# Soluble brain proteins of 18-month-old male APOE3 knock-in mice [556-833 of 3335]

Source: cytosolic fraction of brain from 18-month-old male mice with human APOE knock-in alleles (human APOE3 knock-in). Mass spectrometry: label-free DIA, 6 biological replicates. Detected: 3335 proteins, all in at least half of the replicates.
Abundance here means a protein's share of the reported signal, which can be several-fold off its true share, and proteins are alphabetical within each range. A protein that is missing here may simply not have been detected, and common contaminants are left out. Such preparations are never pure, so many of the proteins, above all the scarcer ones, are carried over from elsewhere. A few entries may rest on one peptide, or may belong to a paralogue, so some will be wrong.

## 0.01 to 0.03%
Active breakpoint cluster region-related protein (Abr) [Q5SSL4]: annotated in: cell projection and dendritic spine; 3-ketoacyl-CoA thiolase A, peroxisomal (Acaa1a) [Q921H8]: annotated in: peroxisome; Acetyl-CoA acetyltransferase, cytosolic (Acat2) [Q8CAY6]: annotated in: cytoplasm and cytosol; Cytoplasmic aconitate hydratase (Aco1) [P28271]: annotated in: cytoplasm and cytosol; Acyl-coenzyme A thioesterase 13 (Acot13) [Q9CQR4]: annotated in: cytoplasm and cytosol; Acyl-coenzyme A thioesterase 2, mitochondrial (Acot2) [Q9QYR9]: annotated in: mitochondrion; Long-chain-fatty-acid--CoA ligase ACSBG1 (Acsbg1) [Q99PU5]: annotated in: cytoplasm and cytoplasmic vesicle; Medium-chain acyl-CoA ligase ACSF2, mitochondrial (Acsf2) [Q8VCW8]: annotated in: mitochondrion.
Long-chain-fatty-acid--CoA ligase 6 (Acsl6) [Q91WC3]: annotated in: mitochondrion and peroxisome; Acetyl-coenzyme A synthetase, cytoplasmic (Acss2) [Q9QXG4]: annotated in: cytoplasm and cytosol; Alpha-adducin (Add1) [Q9QYC0]: annotated in: cytoplasm and cytoskeleton; Adenylosuccinate synthetase isozyme 1 (Adss1) [P28650]: annotated in: cytoplasm and membrane; Adenylosuccinate synthetase isozyme 2 (Adss2) [P46664]: annotated in: cytoplasm and mitochondrion; Activator of 90 kDa heat shock protein ATPase homolog 1 (Ahsa1) [Q8BK64]: annotated in: cytoplasm and cytosol; 1,5-anhydro-D-fructose reductase (Akr1e2) [Q9DCT1]: annotated in: cytoplasm; Aldehyde dehydrogenase, cytosolic 1 (Aldh1a7) [O35945]: annotated in: cytoplasm.
Aldehyde dehydrogenase X, mitochondrial (Aldh1b1) [Q9CZS1]: annotated in: mitochondrion; 4-trimethylaminobutyraldehyde dehydrogenase (Aldh9a1) [Q9JLJ2]: annotated in: cytoplasm and cytosol; Annexin A11 (Anxa11) [P97384]: annotated in: cytoplasm and melanosome; AP-3 complex subunit beta-2 (Ap3b2) [Q9JME5]: annotated in: cytoplasmic vesicle and clathrin-coated vesicle membrane; AP-3 complex subunit delta-1 (Ap3d1) [O54774]: annotated in: cytoplasm and Golgi; AP-3 complex subunit mu-2 (Ap3m2) [Q8R2R9]: annotated in: Golgi and cytoplasmic vesicle membrane; Rho GTPase-activating protein 1 (Arhgap1) [Q5FWK3]: annotated in: cytoplasm; ADP-ribosylation factor-like protein 3 (Arl3) [Q9WUL7]: annotated in: Golgi and cytoplasm.
ADP-ribosylation factor-like protein 8B (Arl8b) [Q9CQW2]: annotated in: late endosome membrane and lysosome; Actin-related protein 2/3 complex subunit 3 (Arpc3) [Q9JM76]: annotated in: cytoplasm and cytoskeleton; Argininosuccinate synthase (Ass1) [P16460]: annotated in: cytoplasm and cytosol; Bifunctional purine biosynthesis protein ATIC (Atic) [Q9CWJ9]: annotated in: cytoplasm and cytosol; Atlastin-1 (Atl1) [Q8BH66]: annotated in: endoplasmic reticulum and Golgi; Copper transport protein ATOX1 (Atox1) [O08997]; Sodium/potassium-transporting ATPase subunit alpha-4 (Atp1a4) [Q9WV27]: annotated in: cell membrane; Plasma membrane calcium-transporting ATPase 4 (Atp2b4) [Q6Q477]: annotated in: membrane and cell projection.
V-type proton ATPase subunit S1 (Atp6ap1) [Q9R1Q9]: annotated in: endoplasmic reticulum and cytoplasmic vesicle; Methylglutaconyl-CoA hydratase, mitochondrial (Auh) [Q9JLZ3]: annotated in: mitochondrion; Branched-chain-amino-acid aminotransferase, cytosolic (Bcat1) [P24288]: annotated in: cytoplasm; Biliverdin reductase A (Blvra) [Q9CY64]: annotated in: cytoplasm and cytosol; Serine hydrolase BPHL (Bphl) [Q8R164]: annotated in: mitochondrion; 3'(2'),5'-bisphosphate nucleotidase 1 (Bpnt1) [Q9Z0S1]; Complement C1q subcomponent subunit B (C1qb) [P14106]: annotated in: secreted and cell surface; Calcium/calmodulin-dependent protein kinase type II subunit delta (Camk2d) [Q6PHZ2]: annotated in: cell membrane and sarcolemma.
Calpain small subunit 1 (Capns1) [O88456]: annotated in: cytoplasm and cell membrane; Carbonyl reductase [NADPH] 3 (Cbr3) [Q8K354]: annotated in: cytoplasm; Cell division control protein 42 homolog (Cdc42) [P60766]: annotated in: cell membrane and midbody; Creatine kinase M-type (Ckm) [P07310]: annotated in: cytoplasm; Clustered mitochondria protein homolog (Cluh) [Q5SW19]: annotated in: cytoplasm and cytoplasmic granule; UMP-CMP kinase 2, mitochondrial (Cmpk2) [Q3U5Q7]: annotated in: mitochondrion; Contactin-associated protein-like 2 (Cntnap2) [Q9CPW0]: annotated in: membrane and cell projection; Coatomer subunit beta (Copb1) [Q9JIF7]: annotated in: cytoplasm and Golgi.
COP9 signalosome complex subunit 2 (Cops2) [P61202]: annotated in: cytoplasm and nucleus; COP9 signalosome complex subunit 3 (Cops3) [O88543]: annotated in: cytoplasm and nucleus; COP9 signalosome complex subunit 6 (Cops6) [O88545]: annotated in: cytoplasm and nucleus; Coronin-1B (Coro1b) [Q9WUM3]: annotated in: cytoplasm and cytoskeleton; Complexin-2 (Cplx2) [P84086]: annotated in: cytoplasm and cytosol; Adapter molecule crk (Crk) [Q64010]: annotated in: cytoplasm and cell membrane; Exportin-2 (Cse1l) [Q9ERK4]: annotated in: cytoplasm and nucleus; Cystatin-C (Cst3) [P21460]: annotated in: secreted.
Cystatin-B (Cstb) [Q62426]: annotated in: cytoplasm; C-terminal-binding protein 1 (Ctbp1) [O88712]: annotated in: cytoplasm and nucleus; Cathepsin B (Ctsb) [P10605]: annotated in: lysosome and melanosome; Src substrate cortactin (Cttn) [Q60598]: annotated in: cytoplasm and cytoskeleton; Cullin-5 (Cul5) [Q9D5V5]: annotated in: nucleus; Protein CutA (Cuta) [Q9CQ89]; Cytochrome b5 type B (Cyb5b) [Q9CQX2]: annotated in: mitochondrion; Serine/threonine-protein kinase DCLK1 (Dclk1) [Q9JLM8].
Dynactin subunit 1 (Dctn1) [O08788]: annotated in: cytoplasm and cytoskeleton; DNA damage-binding protein 1 (Ddb1) [Q3U1J4]: annotated in: cytoplasm and nucleus; Probable ATP-dependent RNA helicase DDX5 (Ddx5) [Q61656]: annotated in: nucleus and nucleolus; GTP-binding protein Di-Ras2 (Diras2) [Q5PR73]: annotated in: cell membrane; Dematin (Dmtn) [Q9WV69]: annotated in: cytoplasm and cytosol; Aspartyl aminopeptidase (Dnpep) [Q9Z2W0]: annotated in: cytoplasm; A-type potassium channel modulatory protein DPP6 (Dpp6) [Q9Z218]: annotated in: cell membrane; D-aminoacyl-tRNA deacylase 1 (Dtd1) [Q9DD18]: annotated in: nucleus and cytoplasm.
Dynein light chain roadblock-type 1 (Dynlrb1) [P62627]: annotated in: cytoplasm and cytoskeleton; Enoyl-CoA hydratase, mitochondrial (Echs1) [Q8BH95]: annotated in: mitochondrion; Enoyl-CoA delta isomerase 1, mitochondrial (Eci1) [P42125]: annotated in: mitochondrion; EH domain-containing protein 3 (Ehd3) [Q9QXY6]: annotated in: recycling endosome membrane and cell membrane; Eukaryotic translation initiation factor 4B (Eif4b) [Q8BGD9]; Endonuclease domain-containing 1 protein (Endod1) [Q8C522]: annotated in: secreted; Enolase-phosphatase E1 (Enoph1) [Q8BGB7]: annotated in: cytoplasm and nucleus; Band 4.1-like protein 2 (Epb41l2) [O70318]: annotated in: cytoplasm and cytoskeleton.
Mammalian ependymin-related protein 1 (Epdr1) [Q99M71]: annotated in: lysosome and secreted; Epsin-1 (Epn1) [Q80VP1]: annotated in: cytoplasm and cell membrane; Bifunctional glutamate/proline--tRNA ligase (Eprs1) [Q8CGC7]: annotated in: cytoplasm and cytosol; Epidermal growth factor receptor substrate 15-like 1 (Eps15l1) [Q60902]: annotated in: cell membrane and nucleus; Endoplasmic reticulum resident protein 29 (Erp29) [P57759]: annotated in: endoplasmic reticulum and melanosome; Fumarylacetoacetase (Fah) [P35505]; Oxaloacetate tautomerase Fahd2a, mitochondrial (Fahd2a) [Q3TC72]: annotated in: mitochondrion; F-box only protein 2 (Fbxo2) [Q80UW2]: annotated in: cytoplasm and microsome membrane.
Peptidyl-prolyl cis-trans isomerase FKBP2 (Fkbp2) [P45878]: annotated in: endoplasmic reticulum; Peptidyl-prolyl cis-trans isomerase FKBP4 (Fkbp4) [P30416]: annotated in: cytoplasm and cytosol; Ferritin light chain 1 (Ftl1) [P29391]: annotated in: cytoplasm and cytoplasmic vesicle; Glucose-6-phosphate 1-dehydrogenase X (G6pdx) [Q00612]: annotated in: cytoplasm and cytosol; Neuromodulin (Gap43) [P06837]: annotated in: cell membrane and cell projection; Gap junction alpha-1 protein (Gja1) [P23242]: annotated in: cell membrane and cell junction; Glutaredoxin-3 (Glrx3) [Q9CQM9]: annotated in: cytoplasm and cytosol; Glutaminase kidney isoform, mitochondrial (Gls) [D3Z7P3]: annotated in: mitochondrion and cytoplasm.
Guanine nucleotide-binding protein subunit alpha-11 (Gna11) [P21278]: annotated in: cell membrane and cytoplasm; Guanine nucleotide-binding protein G(q) subunit alpha (Gnaq) [P21279]: annotated in: cell membrane and Golgi; Guanine nucleotide-binding protein G(z) subunit alpha (Gnaz) [O70443]: annotated in: membrane; Guanine nucleotide-binding protein G(I)/G(S)/G(T) subunit beta-2 (Gnb2) [P62880]: annotated in: cytoplasm and perinuclear region; Beta-adrenergic receptor kinase 1 (Grk2) [Q99MK8]: annotated in: cytoplasm and cell membrane; Glutathione synthetase (Gss) [P51855]; Hyaluronan and proteoglycan link protein 1 (Hapln1) [Q9QUP5]: annotated in: secreted and extracellular space; Hexokinase-2 (Hk2) [O08528]: annotated in: mitochondrion and cytoplasm.
High mobility group protein B1 (Hmgb1) [P63158]: annotated in: nucleus and cytoplasm; Heterogeneous nuclear ribonucleoproteins A2/B1 (Hnrnpa2b1) [O88569]: annotated in: nucleus and nucleoplasm; Heterogeneous nuclear ribonucleoprotein D0 (Hnrnpd) [Q60668]: annotated in: nucleus and cytoplasm; 3-hydroxyacyl-CoA dehydrogenase type-2 (Hsd17b10) [O08756]: annotated in: mitochondrion; Peroxisomal multifunctional enzyme type 2 (Hsd17b4) [P51660]: annotated in: peroxisome; Heat shock 70 kDa protein 1A (Hspa1a) [Q61696]: annotated in: cytoplasm and nucleus; Heat shock 70 kDa protein 1-like (Hspa1l) [P16627]; Hypoxia up-regulated protein 1 (Hyou1) [Q9JKR6]: annotated in: endoplasmic reticulum.
Intercellular adhesion molecule 5 (Icam5) [Q60625]: annotated in: membrane; Isocitrate dehydrogenase [NAD] subunit gamma 1, mitochondrial (Idh3g) [P70404]: annotated in: mitochondrion; Immunoglobulin superfamily member 8 (Igsf8) [Q8R366]: annotated in: cell membrane; Inositol polyphosphate 1-phosphatase (Inpp1) [P49442]; Inositol-3-phosphate synthase 1 (Isyna1) [Q9JHU9]: annotated in: cytoplasm; Far upstream element-binding protein 2 (Khsrp) [Q3U0V1]: annotated in: nucleus and cytoplasm; Kinesin light chain 1 (Klc1) [O88447]: annotated in: cell projection and growth cone; Glutathione S-transferase LANCL1 (Lancl1) [O89112]: annotated in: cytoplasm and cell membrane.
LanC-like protein 2 (Lancl2) [Q9JJK2]: annotated in: nucleus and cytoplasm; Leukotriene A-4 hydrolase (Lta4h) [P24527]: annotated in: cytoplasm; Microtubule-associated protein 4 (Map4) [P27546]: annotated in: cytoplasm and cytoskeleton; S-adenosylmethionine synthase isoform type-2 (Mat2a) [Q3THS6]; NADP-dependent malic enzyme (Me1) [P06801]: annotated in: cytoplasm; Methionine aminopeptidase 1 (Metap1) [Q8BP48]: annotated in: cytoplasm; Mannose-6-phosphate isomerase (Mpi) [Q924M7]: annotated in: cytoplasm; C-1-tetrahydrofolate synthase, cytoplasmic (Mthfd1) [Q922D8]: annotated in: cytoplasm.
Myosin-10 (Myh10) [Q61879]: annotated in: cell projection and lamellipodium; Myosin regulatory light chain 12B (Myl12b) [Q3THE2]; Myosin light polypeptide 6 (Myl6) [Q60605]; Nucleosome assembly protein 1-like 1 (Nap1l1) [P28656]: annotated in: nucleus and cytoplasm; Asparagine--tRNA ligase, cytoplasmic (Nars1) [Q8BP47]: annotated in: cytoplasm; NAD(P)H-hydrate epimerase (Naxe) [Q8K4Z3]: annotated in: mitochondrion and secreted; Nck-associated protein 1 (Nckap1) [P28660]: annotated in: cell membrane and cell projection; Protein NDRG3 (Ndrg3) [Q9QYF9].
Protein NDRG4 (Ndrg4) [Q8BTG7]: annotated in: cytoplasm and cytosol; N-terminal EF-hand calcium-binding protein 1 (Necab1) [Q8BG18]: annotated in: cytoplasm; Neurofilament heavy polypeptide (Nefh) [P19246]: annotated in: cytoplasm and cytoskeleton; Neurofascin (Nfasc) [Q810U3]: annotated in: cell membrane; Na(+)/H(+) exchange regulatory cofactor NHE-RF1 (Nherf1) [P70441]: annotated in: cytoplasm and apical cell membrane; Protein NipSnap homolog 1 (Nipsnap1) [O55125]: annotated in: mitochondrion; Protein NipSnap homolog 2 (Nipsnap2) [O55126]: annotated in: mitochondrion and cytoplasm; Glycylpeptide N-tetradecanoyltransferase 1 (Nmt1) [O70310]: annotated in: cytoplasm and cytosol.
Ornithine aminotransferase, mitochondrial (Oat) [P29758]: annotated in: mitochondrion; Oxysterol-binding protein-related protein 1 (Osbpl1a) [Q91XL9]: annotated in: late endosome; Protein disulfide-isomerase (P4hb) [P09103]: annotated in: endoplasmic reticulum and melanosome; Paralemmin-1 (Palm) [Q9Z0P4]: annotated in: cell membrane and cell projection; Protein PALS2 (Pals2) [Q9JLB0]: annotated in: membrane; Poly(rC)-binding protein 2 (Pcbp2) [Q61990]: annotated in: nucleus and cytoplasm; Programmed cell death 6-interacting protein (Pdcd6ip) [Q9WU78]: annotated in: cytoplasm and cytosol; Dual specificity calcium/calmodulin-dependent 3',5'-cyclic nucleotide phosphodiesterase 1A (Pde1a) [Q61481]: annotated in: cell projection and cilium.
6-phosphogluconate dehydrogenase, decarboxylating (Pgd) [Q9DCD0]: annotated in: cytoplasm; 6-phosphogluconolactonase (Pgls) [Q9CQ60]: annotated in: cytoplasm; Phytanoyl-CoA hydroxylase-interacting protein (Phyhip) [Q8K0S0]; Peptidyl-prolyl cis-trans isomerase NIMA-interacting 1 (Pin1) [Q9QUR7]: annotated in: nucleus and cytoplasm; Phosphatidylinositol 4-phosphate 5-kinase type-1 gamma (Pip5k1c) [O70161]: annotated in: cell membrane and endomembrane system; 1-phosphatidylinositol 4,5-bisphosphate phosphodiesterase beta-1 (Plcb1) [Q9Z1B3]: annotated in: nucleus and cytoplasm; Plectin (Plec) [Q9QXS1]: annotated in: cytoplasm and cytoskeleton; Perilipin-3 (Plin3) [Q9DBG5]: annotated in: lipid droplet and endosome membrane.
Pyridoxal phosphate homeostasis protein (Plpbp) [Q9Z2Y8]; Plastin-3 (Pls3) [Q99K51]: annotated in: cytoplasm; NADPH--cytochrome P450 reductase (Por) [P37040]: annotated in: endoplasmic reticulum; Inorganic pyrophosphatase 2, mitochondrial (Ppa2) [Q91VM9]: annotated in: mitochondrion; Protein phosphatase methylesterase 1 (Ppme1) [Q8BVQ5]; Serine/threonine-protein phosphatase 2A 55 kDa regulatory subunit B alpha isoform (Ppp2r2a) [Q6P1F6]; Serine/threonine-protein phosphatase 2A 56 kDa regulatory subunit epsilon isoform (Ppp2r5e) [Q61151]: annotated in: cytoplasm; Prolyl endopeptidase (Prep) [Q9QUR6]: annotated in: cytoplasm.
cAMP-dependent protein kinase catalytic subunit alpha (Prkaca) [P05132]: annotated in: cytoplasm and cell membrane; cAMP-dependent protein kinase catalytic subunit beta (Prkacb) [P68181]: annotated in: cytoplasm and cell membrane; Protein kinase C beta type (Prkcb) [P68404]: annotated in: cytoplasm and nucleus; Ribose-phosphate pyrophosphokinase 1 (Prps1) [Q9D7G0]; Phosphoribosyl pyrophosphate synthase-associated protein 2 (Prpsap2) [Q8R574]; Serine protease 33 (Prss33) [Q80WM7]: annotated in: secreted; Peroxiredoxin-like 2A (Prxl2a) [Q9CYH2]: annotated in: cytoplasm and secreted; PH and SEC7 domain-containing protein 3 (Psd3) [Q2PFD7]: annotated in: cell membrane and cell projection.
Proteasome subunit alpha type-2 (Psma2) [P49722]: annotated in: cytoplasm and nucleus; Proteasome subunit alpha type-3 (Psma3) [O70435]: annotated in: cytoplasm and nucleus; Proteasome subunit alpha type-5 (Psma5) [Q9Z2U1]: annotated in: cytoplasm and nucleus; Proteasome subunit beta type-4 (Psmb4) [P99026]: annotated in: cytoplasm and nucleus; Proteasome subunit beta type-5 (Psmb5) [O55234]: annotated in: cytoplasm and nucleus; Proteasome subunit beta type-7 (Psmb7) [P70195]: annotated in: cytoplasm and nucleus; 26S proteasome regulatory subunit 7 (Psmc2) [P46471]: annotated in: cytoplasm; 26S proteasome regulatory subunit 6B (Psmc4) [P54775]: annotated in: cytoplasm and nucleus.
26S proteasome regulatory subunit 8 (Psmc5) [P62196]: annotated in: cytoplasm and nucleus; 26S proteasome regulatory subunit 10B (Psmc6) [P62334]: annotated in: cytoplasm and nucleus; 26S proteasome non-ATPase regulatory subunit 1 (Psmd1) [Q3TXS7]; 26S proteasome non-ATPase regulatory subunit 14 (Psmd14) [O35593]; 26S proteasome non-ATPase regulatory subunit 2 (Psmd2) [Q8VDM4]; 26S proteasome non-ATPase regulatory subunit 5 (Psmd5) [Q8BJY1]; Transcriptional regulator protein Pur-beta (Purb) [O35295]: annotated in: nucleus; Ras-related protein Rab-17 (Rab17) [P35292]: annotated in: recycling endosome membrane and melanosome.
Ras-related protein Rab-18 (Rab18) [P35293]: annotated in: endoplasmic reticulum and Golgi; Ras-related protein Rab-27B (Rab27b) [Q99P58]: annotated in: membrane and late endosome; Ras-related protein Rab-3C (Rab3c) [P62823]: annotated in: cell membrane; Geranylgeranyl transferase type-2 subunit alpha (Rabggta) [Q9JHK4]; Ras-related protein Ral-A (Rala) [P63321]: annotated in: cell membrane and cleavage furrow; Ras-related protein Rap-1b (Rap1b) [Q99JI6]: annotated in: cell membrane and cytoplasm; Retinol-binding protein 1 (Rbp1) [Q00915]: annotated in: cytoplasm and lipid droplet; Transforming protein RhoA (Rhoa) [Q9QUI0]: annotated in: cell membrane and cytoplasm.
Ribonuclease inhibitor (Rnh1) [Q91VI7]: annotated in: cytoplasm and nucleus; Protein rogdi homolog (Rogdi) [Q3TDK6]: annotated in: nucleus and presynapse; Rabphilin-3A (Rph3a) [P47708]: annotated in: cytoplasmic vesicle and secretory vesicle; Large ribosomal subunit protein uL1 (Rpl10a) [P53026]: annotated in: cytoplasm; Large ribosomal subunit protein uL13 (Rpl13a) [P19253]: annotated in: cytoplasm; Large ribosomal subunit protein eL20 (Rpl18a) [P62717]: annotated in: cytoplasm; Large ribosomal subunit protein eL21 (Rpl21) [O09167]: annotated in: cytoplasm and cytosol; Large ribosomal subunit protein uL23 (Rpl23a) [P62751]: annotated in: cytoplasm and nucleus.
Large ribosomal subunit protein eL24 (Rpl24) [Q8BP67]: annotated in: cytoplasm; Large ribosomal subunit protein uL24 (Rpl26) [P61255]: annotated in: cytoplasm; Large ribosomal subunit protein uL3 (Rpl3) [P27659]: annotated in: nucleus and nucleolus; Large ribosomal subunit protein uL18 (Rpl5) [P47962]: annotated in: cytoplasm and nucleus; Large ribosomal subunit protein eL8 (Rpl7a) [P12970]: annotated in: cytoplasm; Large ribosomal subunit protein uL6 (Rpl9) [P51410]: annotated in: cytoplasm; Small ribosomal subunit protein uS11 (Rps14) [P62264]: annotated in: cytoplasm and nucleus; Small ribosomal subunit protein eS19 (Rps19) [Q9CZX8]: annotated in: cytoplasm and nucleus.
Small ribosomal subunit protein uS5 (Rps2) [P25444]: annotated in: cytoplasm and nucleus; Small ribosomal subunit protein uS10 (Rps20) [P60867]: annotated in: cytoplasm; Small ribosomal subunit protein uS12 (Rps23) [P62267]: annotated in: cytoplasm and cytosol; Small ribosomal subunit protein eS1 (Rps3a) [P97351]: annotated in: cytoplasm and nucleus; Small ribosomal subunit protein eS4 (Rps4x) [P62702]: annotated in: cytoplasm and nucleus; Secretory carrier-associated membrane protein 5 (Scamp5) [Q9JKD3]: annotated in: cell membrane and Golgi; Protein transport protein Sec31A (Sec31a) [Q3UPL0]: annotated in: cytoplasm and cytoplasmic vesicle; Septin-11 (Septin11) [Q8C1B7]: annotated in: cytoplasm and cytoskeleton.
Septin-8 (Septin8) [Q8CHH9]: annotated in: cytoplasm and cytoskeleton; Alpha-1-antitrypsin 1-1 (Serpina1a) [P07758]: annotated in: secreted; Alpha-1-antitrypsin 1-2 (Serpina1b) [P22599]: annotated in: secreted; SH3-containing GRB2-like protein 3-interacting protein 1 (Sgip1) [Q8VD37]: annotated in: membrane and clathrin-coated pit; SH3 and multiple ankyrin repeat domains protein 1 (Shank1) [D3YZU1]: annotated in: cytoplasm and synapse; S-phase kinase-associated protein 1 (Skp1) [Q9WTX5]; Solute carrier family 25 member 3 (Slc25a3) [Q8VEM8]: annotated in: mitochondrion; ADP/ATP translocase 2 (Slc25a5) [P51881]: annotated in: mitochondrion and membrane.
Solute carrier family 2, facilitated glucose transporter member 1 (Slc2a1) [P17809]: annotated in: cell membrane and photoreceptor inner segment; Solute carrier family 2, facilitated glucose transporter member 3 (Slc2a3) [P32037]: annotated in: cell membrane and perikaryon; Probable proton-coupled zinc antiporter SLC30A3 (Slc30a3) [P97441]: annotated in: cytoplasmic vesicle and secretory vesicle; Sodium-dependent neutral amino acid transporter SLC6A17 (Slc6a17) [Q8BJI1]: annotated in: cytoplasmic vesicle and secretory vesicle; Sorting nexin-1 (Snx1) [Q9WV80]: annotated in: endosome membrane and Golgi; Serine racemase (Srr) [Q9QZX7]; Serine/arginine-rich splicing factor 3 (Srsf3) [P84104]: annotated in: nucleus and cytoplasm; Serine/threonine-protein kinase 32C (Stk32c) [Q8QZV4].
Syntaxin-binding protein 2 (Stxbp2) [Q64324]; Protein SGT1 homolog (Sugt1) [Q9CX34]: annotated in: cytoplasm and nucleus; Sulfotransferase 4A1 (Sult4a1) [P63046]: annotated in: cytoplasm; Small ubiquitin-related modifier 2 (Sumo2) [P61957]: annotated in: nucleus and pml body; Synaptic vesicle glycoprotein 2B (Sv2b) [Q8BG39]: annotated in: cytoplasmic vesicle and secretory vesicle; Synergin gamma (Synrg) [Q5SV85]: annotated in: cytoplasm and cytosol; Synaptotagmin-2 (Syt2) [P46097]: annotated in: cytoplasmic vesicle and secretory vesicle; Serotransferrin (Tf) [Q921I1]: annotated in: secreted.
Thimet oligopeptidase (Thop1) [Q8C1A5]: annotated in: cytoplasm; Transportin-2 (Tnpo2) [Q99LG2]: annotated in: cytoplasm and nucleus; Tripeptidyl-peptidase 1 (Tpp1) [O89023]: annotated in: lysosome and melanosome; Nucleoprotein TPR (Tpr) [F6ZDS4]: annotated in: nucleus and nuclear pore complex; Translationally-controlled tumor protein (Tpt1) [P63028]: annotated in: cytoplasm; Tripartite motif-containing protein 2 (Trim2) [Q9ESN6]: annotated in: cytoplasm; Elongation factor Tu, mitochondrial (Tufm) [Q8BFR5]: annotated in: mitochondrion; Twinfilin-1 (Twf1) [Q91YR1]: annotated in: cytoplasm and cytoskeleton.
Thioredoxin (Txn) [P10639]: annotated in: nucleus and cytoplasm; Thioredoxin domain-containing protein 17 (Txndc17) [Q9CQM5]: annotated in: cytoplasm; Ubiquitin-like modifier-activating enzyme 1 Y (Uba1y) [P31254]; NEDD8-activating enzyme E1 catalytic subunit (Uba3) [Q8C878]; NEDD8-conjugating enzyme Ubc12 (Ube2m) [P61082]; Ubiquilin-2 (Ubqln2) [Q9QZM0]: annotated in: cytoplasm and nucleus; UTP--glucose-1-phosphate uridylyltransferase (Ugp2) [Q91ZJ5]: annotated in: cytoplasm; Ubiquitin carboxyl-terminal hydrolase 9X (Usp9x) [P70398]: annotated in: cytoplasm and cytosol.
Vesicle-associated membrane protein 2 (Vamp2) [P63044]: annotated in: cytoplasmic vesicle and secretory vesicle; Vesicle-associated membrane protein-associated protein B (Vapb) [Q9QY76]: annotated in: endoplasmic reticulum; Valine--tRNA ligase (Vars1) [Q9Z1Q9]; Synaptic vesicle membrane protein VAT-1 homolog (Vat1) [Q62465]: annotated in: cytoplasm and mitochondrion; Vacuolar protein sorting-associated protein 18 homolog (Vps18) [Q8R307]: annotated in: late endosome membrane and lysosome; Vacuolar protein sorting-associated protein 26A (Vps26a) [P40336]: annotated in: cytoplasm and endosome membrane; Vacuolar protein sorting-associated protein 26B (Vps26b) [Q8C0E2]: annotated in: cytoplasm and membrane; Vacuolar protein sorting-associated protein 29 (Vps29) [Q9QZ88]: annotated in: cytoplasm and membrane.
Tryptophan--tRNA ligase, cytoplasmic (Wars1) [P32921]: annotated in: cytoplasm; Actin nucleation-promoting factor WASL (Wasl) [Q91YD9]: annotated in: cytoplasm and cytoskeleton; WW domain-binding protein 2 (Wbp2) [P97765]: annotated in: cytoplasm and nucleus; Xaa-Pro aminopeptidase 1 (Xpnpep1) [Q6P1B1]: annotated in: cytoplasm and cytosol; Tyrosine--tRNA ligase, cytoplasmic (Yars1) [Q91WQ3]: annotated in: cytoplasm and nucleus; Synaptobrevin homolog YKT6 (Ykt6) [Q9CQW1]: annotated in: cytoplasm and cytosol.